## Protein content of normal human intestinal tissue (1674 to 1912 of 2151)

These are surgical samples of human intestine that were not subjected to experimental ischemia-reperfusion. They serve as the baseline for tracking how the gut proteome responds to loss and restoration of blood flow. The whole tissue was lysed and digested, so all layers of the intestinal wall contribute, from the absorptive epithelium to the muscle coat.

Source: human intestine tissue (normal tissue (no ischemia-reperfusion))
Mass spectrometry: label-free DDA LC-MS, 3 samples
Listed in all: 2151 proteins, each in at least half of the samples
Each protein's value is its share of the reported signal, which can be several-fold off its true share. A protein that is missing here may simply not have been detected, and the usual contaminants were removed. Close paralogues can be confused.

gene	amount (ppm)
BAG2	47
POR	47
GSDMB	47
MAPK3	47
HPGD	47
CACYBP	47
SRRM1	46
RCN2	46
MESD	46
TNIK	46
TINAGL1	46
CCS	46
VDAC3	46
OXCT1	46
DPT	46
ANXA3	46
ACADS	46
SLK	46
ATP5MG	46
SEC16B	46
C8A	46
MAP1B	46
SPR	46
CASP6	45
LAMA5	45
ETFDH	45
CCDC6	45
RSU1	45
ST6GALNAC1	45
MSRB2	45
SPARCL1	45
SNAPIN	45
RBP1	45
PGLYRP2	45
COX7A2L	45
NRAS/HRAS	45
CPQ	45
IGBP1	45
NUFIP2	45
RPL27	45
SPON1	44
PPP4R2	44
SH3GLB2	44
EIF2A	44
RTRAF	44
F13A1	44
AZU1	44
ICAM1	44
CTSE	44
EPS15	44
RPE/RPEL1	44
STRAP	44
STK10	44
RANBP3	44
EVI2B	44
NDUFS3	44
RIDA	43
HDLBP	43
ILK	43
PRNP	43
STX4	43
TPRN	43
HSD17B12	43
PKIG	43
IGFBP7	43
TIMM44	43
UMAD1	43
PRRC2A	43
GALK1	42
ITIH3	42
RPS10	42
KARS1	42
TMEM263	42
SRSF11	42
UFC1	42
MAPK1	42
HNRNPUL1	42
RAB18	42
ARPC5L	42
EMB	42
CAV2	42
OXSR1	42
NUP153	42
SERPINB5	42
PON1	42
CLDN3	42
ARHGEF16	41
DNAJB1	41
DARS1	41
STX8	41
SMS	41
C5	41
ALDH1B1	41
SBDS	41
SMPD3	41
TUBB3	41
HMOX1	41
SHC1	41
DDB1	41
RPIA	41
ZC3H18	41
APOL2	41
TXNRD1	41
DNASE2	41
UBTF	40
PYGB	40
SLC2A1	40
GSTM2	40
MARCKSL1	40
AP2A1	40
PFDN1	40
SF3B1	40
FABP3	40
HSDL2	40
ANK1	40
GFUS	39
RPS16	39
FBLIM1	39
NDUFB4	39
SLC36A1	39
SF3B5	39
PARVA	39
CCDC47	39
TOLLIP	39
RPS6KA1	39
EHD4	39
PSME3IP1	39
PDCD6	38
RBPMS	38
GALNT1	38
COBL	38
GOLM2	38
PRXL2A	38
ECHDC1	38
LAMTOR1	38
COA3	37
LSM4	37
CPT2	37
PPP1CB	37
MPI	37
APOM	37
GCA	37
RPL35A	37
CC2D1A	36
PPP6R1	36
AKAP1	36
LRBA	36
KIAA1217	36
CEACAM8	36
PREP	36
SON	36
STK24/STK25	36
MAN2B1	36
ALDH16A1	36
ALDH3A2	36
TWF1	36
PLXNB2	36
PITPNA	36
APPL1	35
PCDH1	35
SH3KBP1	35
ATP6V1E1	35
RRAS	35
PSMC6	35
GCLC	35
MMRN2	35
ACP1	35
BAG6	35
MUC3A/MUC3B	35
CELA3A	35
FKBP11	35
SF3B3	35
LXN	35
FAM3D	35
ACLY	34
MRPL50	34
BOD1L1	34
ELOC	34
ATL3	34
GTF2F1	34
FBLN2	34
GART	34
PPP1R14D	34
ISCA2	34
ZNF830	34
IDH3B	34
PSMC1	33
NQO1	33
RBM39	33
TM9SF4	33
COBLL1	33
GOLGA5	33
MNDA	33
EIF4A3	33
TOR1AIP1	33
ECI2	33
DNAJA2	33
TMX1	33
EIF3G	33
SYF2	32
SUGT1	32
SLC25A6	32
BTD	32
CRKL	32
DNM2	32
TBC1D5	32
LRRC47	32
OCIAD2	32
SLC30A1	32
PKLR	32
ISOC1	32
CES1	32
CCDC186	32
PHACTR4	32
BLOC1S5	32
FAH	32
CD14	32
VWA5A	32
GNAS	32
UBAP2	32
AGA	32
PPIF	32
DIAPH1	31
MRPL49	31
PLS3	31
SQSTM1	31
PRKAR1A	31
RALA	31
MAN1A1	31
GNS	31
FYB1	31
AMY2A	31
KIAA0319L	31
GBP2	31
DDI2	30
ILVBL	30
PSMC4	30
MYO18A	30
PCSK5	30